# Phosphoglycerate mutase (BPGM), Gallus gallus

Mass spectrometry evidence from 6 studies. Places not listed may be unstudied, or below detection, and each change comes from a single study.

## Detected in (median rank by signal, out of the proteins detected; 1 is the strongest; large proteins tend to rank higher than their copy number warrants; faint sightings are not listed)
- breast muscle [rank 88 of 1300 (1 study)]
- brain [rank 1500 of 6300 (1 study)]
- midbrain [rank 2700 of 5800 (1 study)]
- chondrogenic micromass culture [rank 3600 of 5900 (1 study)]
- DT40 cells [rank 4200 of 6100 (1 study)]

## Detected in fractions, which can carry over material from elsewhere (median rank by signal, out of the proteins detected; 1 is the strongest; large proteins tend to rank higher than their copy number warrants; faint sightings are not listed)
- pectoralis major muscle, sarcoplasmic reticulum [rank 190 of 1700 (1 study)]

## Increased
- day 15 vs day 1 of chondrogenic culture — chondrogenic micromass cultures from chicken embryonic limb bud chondroprogenitor cells — 2.2-fold (n=3)
- day 6 vs day 1 of chondrogenic culture — chondrogenic micromass cultures from chicken embryonic limb bud chondroprogenitor cells — 2.4-fold (n=3)